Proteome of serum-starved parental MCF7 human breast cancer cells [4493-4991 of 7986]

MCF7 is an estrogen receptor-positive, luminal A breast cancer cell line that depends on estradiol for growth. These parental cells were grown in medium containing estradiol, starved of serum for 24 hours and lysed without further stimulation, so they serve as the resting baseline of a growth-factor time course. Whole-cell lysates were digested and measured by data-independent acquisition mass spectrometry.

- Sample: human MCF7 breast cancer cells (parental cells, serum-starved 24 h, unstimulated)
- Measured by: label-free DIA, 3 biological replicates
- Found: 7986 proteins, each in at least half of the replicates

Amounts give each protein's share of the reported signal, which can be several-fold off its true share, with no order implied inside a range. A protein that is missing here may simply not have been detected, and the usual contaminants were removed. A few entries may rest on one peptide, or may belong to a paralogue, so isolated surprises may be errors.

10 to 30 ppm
ABCC1; ABCD1; ABI2; ACADS; ACAP2; ACSS1; ACYP1; AFTPH; AGPAT3; AKAP10; ALG12; AMZ2; ANAPC10; ANAPC16; ANAPC2; ANKRD16; ANKS1A; ANLN; AP4E1; APOL2.
ARFGAP3; ARFGEF1; ARFRP1; ARHGAP12; ARHGEF10; ARHGEF6; ARID1B; ARID3A; ARID5B; ARL15; ARMH3; ARPP19; ASAP2; ASCC1; ASCC3; ASF1B; ASRGL1; ATG16L1; ATG9A; AVEN.
BAZ2A; BCKDK; BCL2L12; BCL7B; BECN1; BORCS5; BSDC1; BUD23; C19orf53; C2CD5; CADM1; CAPN15; CARMIL1; CBLL1; CBX6; CCDC174; CCDC85C; CCDC90B; CCND1; CCNL1.
CD99; CDAN1; CDC40; CDC42BPA; CDC45; CDK11A; CDK12; CDKN2AIP; CELF2; CHAC2; CHAF1A; CHD1; CLCN7; CLN3; CMC1; CNOT7; COA6; CRADD; CYP1B1; DAAM1.
DCAF5; DCTN6; DDX19B; DEUP1; DHRS11; DHX32; DHX33; DICER1; DIPK2A; DMAC1; DNAJB2; DNAJC21; DSTYK; DTD2; DTNBP1; DUS3L; DUSP11; EARS2; ECE1; EDEM3.
EEF1AKMT1; EEF1AKMT2; EGR3; EHBP1L1; EIF3C; ELOA; EPB41L1; EPB41L5; ERC1; ETNK2; F8A1; FAIM; FAM234A; FARS2; FASTKD5; FBXO3; FITM2; FLCN; FLVCR1; FNBP1L.
FOCAD; FOXA1; FRMD8; FYTTD1; GAL3ST2; GALC; GCAT; GCC1; GCHFR; GDPD3; GFER; GGA3; GGCX; GNB4; GNG5; GOLGA4; GOLGA7; GOLIM4; GOLM1; GRK6.
GSTCD; HIRA; HMGN3; HOMER1; HPGD; HSD17B7; HSPA13; ICOSLG; IFRD2; IGFBP4; IKBKB; IREB2; ISCA1; ITCH; ITSN2; KAT8; KBTBD4; KBTBD6; KDSR; KHDRBS3.
LAMA4; LAMTOR5; LDAH; LENG9; LGMN; LIMD1; LIMS1; LONRF2; LPCAT3; LSM12; LYPD3; MAGED1; MAOB; MAPK8; MAPKAPK3; MARVELD2; MB; MED13; MED16; MED27.
MED9; Mgu; MIOS; MIS18A; MLST8; MOSPD2; MPND; MPP7; MPV17; MREG; MRM1; MRS2; MRTFB; MTARC2; MTERF4; MTMR1; MTMR12; MTMR14; MTX3; MYO18A.
N4BP3; NAA16; NAT1; NCAPD3; NCEH1; NCOR1; NDC1; NDE1; NEDD4; NFKB2; NFKBIE; NHEJ1; NKIRAS2; NMRK1; NRM; NSMCE3; NSMCE4A; NUB1; NUDT14; NUDT3.
NUSAP1; NXT1; OBSCN; ORC1; OXNAD1; PAIP2; PARVA; PBX1; PCIF1; PCM1; PFKFB2; PHC2; PHF2; PHF3; PHKG2; PI4K2B; PIK3C2A; PKMYT1; PLA2G15; PNPLA6.
POGK; POGLUT3; POLR2J; POLR3D; POLR3H; POM121; PON2; PPP2R1B; PPP2R2D; PRDM10; PTCD1; PTPN9; PTPRG; PTRH1; PVR; PWWP2A; PXMP2; QRSL1; RAB27A; RAB29.
RAB33B; RABEPK; RABGEF1; RAD18; RALA; RAPH1; RBFA; RBM15B; RBM34; RBMX2; RBSN; RELCH; REPIN1; RETREG3; RETSAT; RFX1; RGL2; RGS10; RHPN2; RMND5A.
RNF13; RNF185; RNF223; RP9; RPTOR; RPUSD3; RSL24D1; RUSF1; SCAF11; SELENOF; SELENOS; SFXN4; SGF29; SIAE; SIRT1; SLBP; SLC25A18; SLC25A20; SLC25A21; SLC30A5.
SLC31A1; SLC39A7; SLC7A2; SLC7A6; SLMAP; SMAP2; SMARCD1; SMC5; SMG5; SMG9; SNX15; SPECC1L; SRR; SS18; ST13; STK11; STK11IP; STX10; SUZ12; SYNRG.
SYVN1; TACC1; TADA3; TAF10; TAF12; TAF3; TAF5; TAF9; TEAD1; TEX2; TGS1; THBS1; TIMM10B; TIMP1; TMEM14C; TMEM177; TMEM179B; TMEM209; TMEM256; TMEM263.
TNK1; TRADD; TRAPPC9; TRIP4; TSC2; TSC22D1; TSR3; TSSC4; TTC39C; TTC5; TTF2; TTI2; TXNL4B; TYSND1; TYW5; UBAC2; UBE2E1; UBL7; UCK1; UCKL1.
USP11; USP16; USP34; USP36; USP47; UTP6; VAMP2; VARS2; VKORC1; VPS37C; VPS8; VTI1A; WBP4; WDR45B; WDR48; WIPF2; XIAP; YY1; ZC3H8; ZFAND6.
ZFTRAF1; ZMIZ1; ZNF148; ZNF592; ZNF830.

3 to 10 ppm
AAK1; AGAP3; AGFG2; AGTRAP; AKTIP; ANKRD52; AP5Z1; ARMCX1; BOD1L1; C1orf226; C6orf47; CAAP1; CD109; CDK17; CEBPB; CHMP7; COMMD1.
COX8A; CSNK1G1; CT83; CTC1; DCAKD; DCP2; DMD; DTNA; EHHADH; EIF4ENIF1; ELP6; ESR1; FAM107B; FAM120B; FAM32A; FNTB; GDAP2.
GGACT; GLRX; GLT8D1; GNPDA2; GOLGA1; GTPBP3; HOOK2; IGSF8; INO80; IRF2; IRF6; KBTBD7; KDM1B; KIFC1; MAGED4; MAP1LC3B2/MAP1LC3B; MARS2.
MARVELD3; MCL1; MED19; MED29; MEST; METTL9; MIB1; MKRN1; MPZL1; MTERF3; MTIF3; MTR; NCAPG2; NEO1; NOL8; OPLAH; PARS2.
PATJ; PEX16; PGS1; PIP4P1; PKP4; PLK1; RAB32; RANBP10; RBPJ; RNF149; SCAF8; SCYL3; SDCBP; SEMA4B; SETD1A; SFT2D3; SKA3.
SLC11A2; SLC25A30; SLC25A40; SLC39A10; SLCO4C1; SMIM12; SRSF4; STK25; SYNGR1; SYTL1; TBC1D22A; THAP11; TMEM120A; TMEM222; TMEM30A; TMUB1; TOE1.
TONSL; TRAPPC2/TRAPPC2B; TSPAN15; VMA12; VPS37A; VRK3; WDR7; WDTC1; XRCC3; YIF1A; YPEL5; ZNF787.